Title: Whole-cell proteome of parental human HEK293A cells (1 to 336 of 4372)

Parental human HEK293A cells, a subline of the human embryonic kidney 293 line, were grown to about 80% confluence and lysed whole in urea. Total protein was measured by data-independent acquisition mass spectrometry. These cells were the wild-type reference for a panel of knockout lines lacking Hippo pathway regulators that control the transcriptional co-activator YAP1.

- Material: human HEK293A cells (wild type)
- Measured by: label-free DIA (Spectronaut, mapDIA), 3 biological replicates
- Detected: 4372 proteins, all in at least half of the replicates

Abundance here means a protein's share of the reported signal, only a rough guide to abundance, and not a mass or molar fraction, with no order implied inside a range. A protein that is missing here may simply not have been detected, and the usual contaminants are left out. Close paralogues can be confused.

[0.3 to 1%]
ALDOA (Fructose-bisphosphate aldolase A) [P04075]; ANXA2 (Annexin A2) [P07355]; ATP5F1B (ATP synthase F(1) complex subunit beta, mitochondrial) [P06576]; CFL1 (Cofilin-1) [P23528]; EEF1D (Elongation factor 1-delta) [P29692]; EEF1G (Elongation factor 1-gamma) [P26641]; GAPDH (Glyceraldehyde-3-phosphate dehydrogenase) [P04406]; GSTP1 (Glutathione S-transferase P) [P09211]; HNRNPA2B1 (Heterogeneous nuclear ribonucleoproteins A2/B1) [P22626]; HNRNPK (Heterogeneous nuclear ribonucleoprotein K) [P61978]; HSP90AA1 (Heat shock protein HSP 90-alpha) [P07900]; HSP90AB1 (Heat shock protein HSP 90-beta) [P08238]; HSP90B1 (Endoplasmin) [P14625]; HSPD1 (60 kDa heat shock protein, mitochondrial) [P10809]; HSPE1 (10 kDa heat shock protein, mitochondrial) [P61604]; LDHA (L-lactate dehydrogenase A chain) [P00338]; LDHB (L-lactate dehydrogenase B chain) [P07195]; MIF (Macrophage migration inhibitory factor) [P14174]; PKM (Pyruvate kinase PKM) [P14618]; PLS3 (Plastin-3) [P13797]; PRDX1 (Peroxiredoxin-1) [Q06830]; PRDX4 (Peroxiredoxin-4) [Q13162]; RAN (GTP-binding nuclear protein Ran) [P62826]; RPL12 (Large ribosomal subunit protein uL11) [P30050]; RPL13 (Large ribosomal subunit protein eL13) [P26373]; RPL14 (Large ribosomal subunit protein eL14) [P50914]; RPL18 (Large ribosomal subunit protein eL18) [Q07020].
RPL22 (Large ribosomal subunit protein eL22) [P35268]; RPL27A (Large ribosomal subunit protein uL15) [P46776]; RPL30 (Large ribosomal subunit protein eL30) [P62888]; RPL4 (Large ribosomal subunit protein uL4) [P36578]; RPL6 (Large ribosomal subunit protein eL6) [Q02878]; RPLP2 (Large ribosomal subunit protein P2) [P05387]; RPS13 (Small ribosomal subunit protein uS15) [P62277]; RPS14 (Small ribosomal subunit protein uS11) [P62263]; RPS16 (Small ribosomal subunit protein uS9) [P62249]; RPS18 (Small ribosomal subunit protein uS13) [P62269]; RPS25 (Small ribosomal subunit protein eS25) [P62851]; RPS3 (Small ribosomal subunit protein uS3) [P23396]; RPS6 (Small ribosomal subunit protein eS6) [P62753]; RPS8 (Small ribosomal subunit protein eS8) [P62241]; RPS9 (Small ribosomal subunit protein uS4) [P46781]; RPSA (Small ribosomal subunit protein uS2) [P08865]; SLC25A5 (ADP/ATP translocase 2) [P05141]; TPI1 (Triosephosphate isomerase) [P60174]; TRIM28 (Transcription intermediary factor 1-beta) [Q13263]; TXN (Thioredoxin) [P10599]; YWHAE (14-3-3 protein epsilon) [P62258]; YWHAZ (14-3-3 protein zeta/delta) [P63104].

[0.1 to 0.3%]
ACOT7 (Cytosolic acyl coenzyme A thioester hydrolase) [O00154]; ACP1 (Low molecular weight phosphotyrosine protein phosphatase) [P24666]; AHCY (Adenosylhomocysteinase) [P23526]; AK2 (Adenylate kinase 2, mitochondrial) [P54819]; ALDH18A1 (Delta-1-pyrroline-5-carboxylate synthase) [P54886]; ANXA1 (Annexin A1) [P04083]; ANXA5 (Annexin A5) [P08758]; ATP5F1A (ATP synthase F(1) complex subunit alpha, mitochondrial) [P25705]; BANF1 (Barrier-to-autointegration factor) [O75531]; C1QBP (Complement component 1 Q subcomponent-binding protein, mitochondrial) [Q07021].
CACYBP (Calcyclin-binding protein) [Q9HB71]; CALR (Calreticulin) [P27797]; CANX (Calnexin) [P27824]; CCT2 (T-complex protein 1 subunit beta) [P78371]; CCT3 (T-complex protein 1 subunit gamma) [P49368]; CCT4 (T-complex protein 1 subunit delta) [P50991]; CCT7 (T-complex protein 1 subunit eta) [Q99832]; CCT8 (T-complex protein 1 subunit theta) [P50990]; CKB (Creatine kinase B-type) [P12277]; CLIC1 (Chloride intracellular channel protein 1) [O00299].
CLNS1A (Methylosome subunit pICln) [P54105]; DHX15 (ATP-dependent RNA helicase DHX15) [O43143]; DUT (Deoxyuridine 5'-triphosphate nucleotidohydrolase, mitochondrial) [P33316]; EEF1B2 (Elongation factor 1-beta) [P24534]; EEF2 (Elongation factor 2) [P13639]; EIF4A1 (Eukaryotic initiation factor 4A-I) [P60842]; EIF4H (Eukaryotic translation initiation factor 4H) [Q15056]; ENO1 (Alpha-enolase) [P06733]; ETFB (Electron transfer flavoprotein subunit beta) [P38117]; FASN (Fatty acid synthase) [P49327].
FHL1 (Four and a half LIM domains protein 1) [Q13642]; FKBP1A (Peptidyl-prolyl cis-trans isomerase FKBP1A) [P62942]; FKBP4 (Peptidyl-prolyl cis-trans isomerase FKBP4) [Q02790]; FLNA (Filamin-A) [P21333]; FSCN1 (Fascin) [Q16658]; FUBP1 (Far upstream element-binding protein 1) [Q96AE4]; G3BP1 (Ras GTPase-activating protein-binding protein 1) [Q13283]; GANAB (Neutral alpha-glucosidase AB) [Q14697]; GLO1 (Lactoylglutathione lyase) [Q04760]; GOT2 (Aspartate aminotransferase, mitochondrial) [P00505].
GPI (Glucose-6-phosphate isomerase) [P06744]; GSTO1 (Glutathione S-transferase omega-1) [P78417]; H4C1 (Histone H4) [P62805]; HMGB1 (High mobility group protein B1) [P09429]; HMGB2 (High mobility group protein B2) [P26583]; HNRNPD (Heterogeneous nuclear ribonucleoprotein D0) [Q14103]; HNRNPM (Heterogeneous nuclear ribonucleoprotein M) [P52272]; HNRNPU (Heterogeneous nuclear ribonucleoprotein U) [Q00839]; HSPA5 (Endoplasmic reticulum chaperone BiP) [P11021]; HSPA8 (Heat shock cognate 71 kDa protein) [P11142].
HSPA9 (Stress-70 protein, mitochondrial) [P38646]; HSPB1 (Heat shock protein beta-1) [P04792]; JPT2 (Jupiter microtubule associated homolog 2) [Q9H910]; KHSRP (Far upstream element-binding protein 2) [Q92945]; KPNB1 (Importin subunit beta-1) [Q14974]; KRT18 (Keratin, type I cytoskeletal 18) [P05783]; KRT8 (Keratin, type II cytoskeletal 8) [P05787]; MAPRE1 (Microtubule-associated protein RP/EB family member 1) [Q15691]; MCM2 (DNA replication licensing factor MCM2) [P49736]; MCM7 (DNA replication licensing factor MCM7) [P33993].
MDH1 (Malate dehydrogenase, cytoplasmic) [P40925]; MDH2 (Malate dehydrogenase, mitochondrial) [P40926]; MYL6 (Myosin light polypeptide 6) [P60660]; NAP1L1 (Nucleosome assembly protein 1-like 1) [P55209]; NCL (Nucleolin) [P19338]; NPM1 (Nucleophosmin) [P06748]; NUDC (Nuclear migration protein nudC) [Q9Y266]; OAT (Ornithine aminotransferase, mitochondrial) [P04181]; P4HB (Protein disulfide-isomerase) [P07237]; PA2G4 (Proliferation-associated protein 2G4) [Q9UQ80].
PABPC1 (Polyadenylate-binding protein 1) [P11940]; PAICS (Bifunctional phosphoribosylaminoimidazole carboxylase/phosphoribosylaminoimidazole succinocarboxamide synthetase) [P22234]; PCBP1 (Poly(rC)-binding protein 1) [Q15365]; PCBP2 (Poly(rC)-binding protein 2) [Q15366]; PCNA (Proliferating cell nuclear antigen) [P12004]; PDIA3 (Protein disulfide-isomerase A3) [P30101]; PDIA6 (Protein disulfide-isomerase A6) [Q15084]; PDLIM1 (PDZ and LIM domain protein 1) [O00151]; PEBP1 (Phosphatidylethanolamine-binding protein 1) [P30086]; PFN1 (Profilin-1) [P07737].
PGAM1 (Phosphoglycerate mutase 1) [P18669]; PGK1 (Phosphoglycerate kinase 1) [P00558]; PHB1 (Prohibitin 1) [P35232]; PHB2 (Prohibitin-2) [Q99623]; PPA1 (Inorganic pyrophosphatase) [Q15181]; PPIA (Peptidyl-prolyl cis-trans isomerase A) [P62937]; PPIB (Peptidyl-prolyl cis-trans isomerase B) [P23284]; PRDX2 (Peroxiredoxin-2) [P32119]; PRDX3 (Thioredoxin-dependent peroxide reductase, mitochondrial) [P30048]; PRDX6 (Peroxiredoxin-6) [P30041].
PRMT1 (Protein arginine N-methyltransferase 1) [Q99873]; PTGES3 (Prostaglandin E synthase 3) [Q15185]; PTMA (Prothymosin alpha) [P06454]; RACK1 (Small ribosomal subunit protein RACK1) [P63244]; RANBP1 (Ran-specific GTPase-activating protein) [P43487]; RCC2 (Protein RCC2) [Q9P258]; RPL10A (Large ribosomal subunit protein uL1) [P62906]; RPL15 (Large ribosomal subunit protein eL15) [P61313]; RPL17 (Large ribosomal subunit protein uL22) [P18621]; RPL19 (Large ribosomal subunit protein eL19) [P84098].
RPL23A (Large ribosomal subunit protein uL23) [P62750]; RPL24 (Large ribosomal subunit protein eL24) [P83731]; RPL27 (Large ribosomal subunit protein eL27) [P61353]; RPL28 (Large ribosomal subunit protein eL28) [P46779]; RPL31 (Large ribosomal subunit protein eL31) [P62899]; RPL32 (Large ribosomal subunit protein eL32) [P62910]; RPL35 (Large ribosomal subunit protein uL29) [P42766]; RPL36 (Large ribosomal subunit protein eL36) [Q9Y3U8]; RPL38 (Large ribosomal subunit protein eL38) [P63173]; RPL5 (Large ribosomal subunit protein uL18) [P46777].
RPL7 (Large ribosomal subunit protein uL30) [P18124]; RPL7A (Large ribosomal subunit protein eL8) [P62424]; RPL8 (Large ribosomal subunit protein uL2) [P62917]; RPLP1 (Large ribosomal subunit protein P1) [P05386]; RPN1 (Dolichyl-diphosphooligosaccharide--protein glycosyltransferase subunit 1) [P04843]; RPS11 (Small ribosomal subunit protein uS17) [P62280]; RPS12 (Small ribosomal subunit protein eS12) [P25398]; RPS15A (Small ribosomal subunit protein uS8) [P62244]; RPS19 (Small ribosomal subunit protein eS19) [P39019]; RPS2 (Small ribosomal subunit protein uS5) [P15880].
RPS20 (Small ribosomal subunit protein uS10) [P60866]; RPS23 (Small ribosomal subunit protein uS12) [P62266]; RPS24 (Small ribosomal subunit protein eS24) [P62847]; RPS28 (Small ribosomal subunit protein eS28) [P62857]; RPS3A (Small ribosomal subunit protein eS1) [P61247]; RPS4X (Small ribosomal subunit protein eS4, X isoform) [P62701]; RPS5 (Small ribosomal subunit protein uS7) [P46782]; RPS7 (Small ribosomal subunit protein eS7) [P62081]; RRM1 (Ribonucleoside-diphosphate reductase large subunit) [P23921]; S100A11 (Protein S100-A11) [P31949].
SERBP1 (SERPINE1 mRNA-binding protein 1) [Q8NC51]; SHMT2 (Serine hydroxymethyltransferase, mitochondrial) [P34897]; SLC25A3 (Solute carrier family 25 member 3) [Q00325]; SRSF1 (Serine/arginine-rich splicing factor 1) [Q07955]; STIP1 (Stress-induced-phosphoprotein 1) [P31948]; SUB1 (Activated RNA polymerase II transcriptional coactivator p15) [P53999]; TAGLN2 (Transgelin-2) [P37802]; TALDO1 (Transaldolase) [P37837]; TARS1 (Threonine--tRNA ligase 1, cytoplasmic) [P26639]; TBCA (Tubulin-specific chaperone A) [O75347].
TCP1 (T-complex protein 1 subunit alpha) [P17987]; TMEM109 (Voltage-gated monoatomic cation channel TMEM109) [Q9BVC6]; TRAP1 (Heat shock protein 75 kDa, mitochondrial) [Q12931]; TUBB (Tubulin beta chain) [P07437]; TUFM (Elongation factor Tu, mitochondrial) [P49411]; UBA1 (Ubiquitin-like modifier-activating enzyme 1) [P22314]; UBE2I (SUMO-conjugating enzyme UBC9) [P63279]; UCHL1 (Ubiquitin carboxyl-terminal hydrolase isozyme L1) [P09936]; VCP (Transitional endoplasmic reticulum ATPase) [P55072]; VDAC1 (Non-selective voltage-gated ion channel VDAC1) [P21796].
VDAC2 (Non-selective voltage-gated ion channel VDAC2) [P45880]; XRCC6 (X-ray repair cross-complementing protein 6) [P12956]; YWHAB (14-3-3 protein beta/alpha) [P31946]; YWHAQ (14-3-3 protein theta) [P27348].

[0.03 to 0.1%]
ACAT1 (Acetyl-CoA acetyltransferase, mitochondrial) [P24752]; ACLY (ATP-citrate synthase) [P53396]; ACTN4 (Alpha-actinin-4) [O43707]; ADH5 (Alcohol dehydrogenase class-3) [P11766]; AHNAK (Neuroblast differentiation-associated protein AHNAK) [Q09666]; ALYREF (THO complex subunit 4) [Q86V81]; ANP32A (Acidic leucine-rich nuclear phosphoprotein 32 family member A) [P39687]; ANP32B (Acidic leucine-rich nuclear phosphoprotein 32 family member B) [Q92688]; ANXA11 (Annexin A11) [P50995]; APEX1 (DNA repair nuclease/redox regulator APEX1) [P27695]; API5 (Apoptosis inhibitor 5) [Q9BZZ5]; APRT (Adenine phosphoribosyltransferase) [P07741]; ARPC4 (Actin-related protein 2/3 complex subunit 4) [P59998]; ATP1A1 (Sodium/potassium-transporting ATPase subunit alpha-1) [P05023]; ATP5PO (ATP synthase peripheral stalk subunit OSCP, mitochondrial) [P48047]; BCAP31 (B-cell receptor-associated protein 31) [P51572]; CAND1 (Cullin-associated NEDD8-dissociated protein 1) [Q86VP6]; CAP1 (Adenylyl cyclase-associated protein 1) [Q01518]; CAPRIN1 (Caprin-1) [Q14444]; CBR1 (Carbonyl reductase [NADPH] 1) [P16152]; CCT5 (T-complex protein 1 subunit epsilon) [P48643]; CCT6A (T-complex protein 1 subunit zeta) [P40227]; CDK1 (Cyclin-dependent kinase 1) [P06493].
CDK4 (Cyclin-dependent kinase 4) [P11802]; CLTC (Clathrin heavy chain 1) [Q00610]; CNDP2 (Cytosolic non-specific dipeptidase) [Q96KP4]; COX4I1 (Cytochrome c oxidase subunit 4 isoform 1, mitochondrial) [P13073]; CSE1L (Exportin-2) [P55060]; DDOST (Dolichyl-diphosphooligosaccharide--protein glycosyltransferase 48 kDa subunit) [P39656]; DDX21 (Nucleolar RNA helicase 2) [Q9NR30]; DDX5 (Probable ATP-dependent RNA helicase DDX5) [P17844]; DHX9 (ATP-dependent RNA helicase A) [Q08211]; DNAJB1 (DnaJ homolog subfamily B member 1) [P25685]; DNAJC7 (DnaJ homolog subfamily C member 7) [Q99615]; DRG1 (Developmentally-regulated GTP-binding protein 1) [Q9Y295]; DSTN (Destrin) [P60981]; EDF1 (Endothelial differentiation-related factor 1) [O60869]; EIF2S1 (Eukaryotic translation initiation factor 2 subunit 1) [P05198]; EIF3A (Eukaryotic translation initiation factor 3 subunit A) [Q14152]; EIF3D (Eukaryotic translation initiation factor 3 subunit D) [O15371]; EIF3F (Eukaryotic translation initiation factor 3 subunit F) [O00303]; EIF3L (Eukaryotic translation initiation factor 3 subunit L) [Q9Y262]; EIF4A3 (Eukaryotic initiation factor 4A-III) [P38919]; EIF4G1 (Eukaryotic translation initiation factor 4 gamma 1) [Q04637]; ETF1 (Eukaryotic peptide chain release factor subunit 1) [P62495]; ETFA (Electron transfer flavoprotein subunit alpha, mitochondrial) [P13804].
GDI2 (Rab GDP dissociation inhibitor beta) [P50395]; GLRX3 (Glutaredoxin-3) [O76003]; GMPS (GMP synthase [glutamine-hydrolyzing]) [P49915]; H1-10 (Histone H1.10) [Q92522]; HACD3 (Very-long-chain (3R)-3-hydroxyacyl-CoA dehydratase 3) [Q9P035]; HMGB3 (High mobility group protein B3) [O15347]; HMGCS1 (Hydroxymethylglutaryl-CoA synthase, cytoplasmic) [Q01581]; HNRNPF (Heterogeneous nuclear ribonucleoprotein F) [P52597]; HSPA4 (Heat shock 70 kDa protein 4) [P34932]; HSPH1 (Heat shock protein 105 kDa) [Q92598]; IARS1 (Isoleucine--tRNA ligase, cytoplasmic) [P41252]; IGF2BP1 (Insulin-like growth factor 2 mRNA-binding protein 1) [Q9NZI8]; ILF2 (Interleukin enhancer-binding factor 2) [Q12905]; ILF3 (Interleukin enhancer-binding factor 3) [Q12906]; IMPDH2 (Inosine-5'-monophosphate dehydrogenase 2) [P12268]; IPO7 (Importin-7) [O95373]; JPT1 (Jupiter microtubule associated homolog 1) [Q9UK76]; KPNA2 (Importin subunit alpha-1) [P52292]; LASP1 (LIM and SH3 domain protein 1) [Q14847]; LRRC59 (Leucine-rich repeat-containing protein 59) [Q96AG4]; MAT2A (S-adenosylmethionine synthase isoform type-2) [P31153]; MCM3 (DNA replication licensing factor MCM3) [P25205]; MCM6 (DNA replication licensing factor MCM6) [Q14566].
MCTS1 (Malignant T-cell-amplified sequence 1) [Q9ULC4]; MTHFD1 (C-1-tetrahydrofolate synthase, cytoplasmic) [P11586]; NARS1 (Asparagine--tRNA ligase, cytoplasmic) [O43776]; NME1 (Nucleoside diphosphate kinase A) [P15531]; NONO (Non-POU domain-containing octamer-binding protein) [Q15233]; OTUB1 (Ubiquitin thioesterase OTUB1) [Q96FW1]; PDAP1 (28 kDa heat- and acid-stable phosphoprotein) [Q13442]; PDCD5 (Programmed cell death protein 5) [O14737]; PDIA4 (Protein disulfide-isomerase A4) [P13667]; PGD (6-phosphogluconate dehydrogenase, decarboxylating) [P52209]; PGRMC1 (Membrane-associated progesterone receptor component 1) [O00264]; PHGDH (D-3-phosphoglycerate dehydrogenase) [O43175]; PNP (Purine nucleoside phosphorylase) [P00491]; PPIF (Peptidyl-prolyl cis-trans isomerase F, mitochondrial) [P30405]; PPP1CA (Serine/threonine-protein phosphatase PP1-alpha catalytic subunit) [P62136]; PRDX5 (Peroxiredoxin-5, mitochondrial) [P30044]; PRKCSH (Glucosidase 2 subunit beta) [P14314]; PRPF19 (Pre-mRNA-processing factor 19) [Q9UMS4]; PSMA5 (Proteasome subunit alpha type-5) [P28066]; PSMB4 (Proteasome subunit beta type-4) [P28070]; PSMB6 (Proteasome subunit beta type-6) [P28072]; PSMC3 (26S proteasome regulatory subunit 6A) [P17980]; PSMD11 (26S proteasome non-ATPase regulatory subunit 11) [O00231].
PSME3 (Proteasome activator complex subunit 3) [P61289]; PSMF1 (Proteasome inhibitor PI31 subunit) [Q92530]; PTBP1 (Polypyrimidine tract-binding protein 1) [P26599]; RAB7A (Ras-related protein Rab-7a) [P51149]; RAD23B (UV excision repair protein RAD23 homolog B) [P54727]; RANGAP1 (Ran GTPase-activating protein 1) [P46060]; RCN1 (Reticulocalbin-1) [Q15293]; RNH1 (Ribonuclease inhibitor) [P13489]; RPL13A (Large ribosomal subunit protein uL13) [P40429]; RPL18A (Large ribosomal subunit protein eL20) [Q02543]; RPL21 (Large ribosomal subunit protein eL21) [P46778]; RPL23 (Large ribosomal subunit protein uL14) [P62829]; RPL3 (Large ribosomal subunit protein uL3) [P39023]; RPL34 (Large ribosomal subunit protein eL34) [P49207]; RPL9 (Large ribosomal subunit protein uL6) [P32969]; RPS17 (Small ribosomal subunit protein eS17) [P08708]; RPS21 (Small ribosomal subunit protein eS21) [P63220]; RTN4 (Reticulon-4) [Q9NQC3]; RUVBL1 (RuvB-like 1) [Q9Y265]; RUVBL2 (RuvB-like 2) [Q9Y230]; SERPINH1 (Serpin H1) [P50454]; SET (Protein SET) [Q01105]; SFN (14-3-3 protein sigma) [P31947].
SFPQ (Splicing factor, proline- and glutamine-rich) [P23246]; SFXN1 (Sideroflexin-1) [Q9H9B4]; SLC1A5 (Neutral amino acid transporter B(0)) [Q15758]; SNRPD2 (Small nuclear ribonucleoprotein Sm D2) [P62316]; SRSF2 (Serine/arginine-rich splicing factor 2) [Q01130]; SSB (Lupus La protein) [P05455]; STMN1 (Stathmin) [P16949]; TPM3 (Tropomyosin alpha-3 chain) [P06753]; TSN (Translin) [Q15631]; TUBA1C (Tubulin alpha-1C chain) [Q9BQE3]; U2AF2 (Splicing factor U2AF 65 kDa subunit) [P26368]; UBXN1 (UBX domain-containing protein 1) [Q04323]; USP5 (Ubiquitin carboxyl-terminal hydrolase 5) [P45974]; VCL (Vinculin) [P18206]; VIM (Vimentin) [P08670]; WDR77 (Methylosome protein WDR77) [Q9BQA1]; YBX1 (Y-box-binding protein 1) [P67809]; YBX3 (Y-box-binding protein 3) [P16989].

The most abundant proteins are ones that dominate most proliferating cultured cells: the chaperones HSP90AA1 and HSP90AB1, glycolytic enzymes (GAPDH, PKM, LDHA, LDHB, TPI1, ALDOA), translation elongation factors and many ribosomal proteins. Redox proteins such as thioredoxin, GSTP1 and the peroxiredoxins PRDX1 and PRDX4 also rank near the top.